**Oryza sativa Os02g0788500 protein (Os02g0788500)**

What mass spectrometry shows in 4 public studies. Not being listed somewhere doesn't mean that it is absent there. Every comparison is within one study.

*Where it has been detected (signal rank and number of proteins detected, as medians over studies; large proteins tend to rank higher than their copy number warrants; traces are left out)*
• seed [rank 3200 of 6000 (1 study)]
• shoot [rank 3000 of 4300 (1 study)]
• leaf [rank 4900 of 8200 (2 studies, 4200 to 5600)]

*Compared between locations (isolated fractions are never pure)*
• seed vs leaf — Oryza sativa — 4.6× higher (n=3)